## Chaetomium thermophilum CTHT_0025970 – Uncharacterized protein

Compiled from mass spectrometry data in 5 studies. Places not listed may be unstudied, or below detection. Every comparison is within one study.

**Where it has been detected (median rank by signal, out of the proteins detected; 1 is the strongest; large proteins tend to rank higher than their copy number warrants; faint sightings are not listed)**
- mycelium | #380 of 3700 (1 study)
- cultured cells | #510 of 5000 (1 study)

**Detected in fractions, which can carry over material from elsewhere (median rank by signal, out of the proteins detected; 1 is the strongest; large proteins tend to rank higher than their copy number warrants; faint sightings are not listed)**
- cultured cells, high-molecular-weight SEC fractions | #230 of 3000 (1 study)

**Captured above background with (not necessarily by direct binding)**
- Naa15 pull-down vs untagged wild-type control — IgG-Sepharose TAP pull-outs from mycelium of Chaetomium thermophilum — 8.7-fold (n=3)
- SND3-TwinStrep/CCDC47-FLAG pull-down vs wild-type control pull-down — anti-FLAG pull-downs from Chaetomium thermophilum membranes — 2.1-fold (n=4)